A0A5C2G6D1 (IGH c465_heavy__IGHV1-69_IGHD3-9_IGHJ6), Homo sapiens

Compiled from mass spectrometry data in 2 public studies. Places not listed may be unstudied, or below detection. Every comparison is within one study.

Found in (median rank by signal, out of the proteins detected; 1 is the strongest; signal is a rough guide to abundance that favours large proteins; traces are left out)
breast milk; rank 200 of 460 (1 study)
breast; rank 2500 of 7300 (1 study)

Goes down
surgically resected breast tissue from patients with triple-negative breast cancer; triple-negative breast tumor vs matched adjacent non-tumor tissue: 2.4-fold (n=9)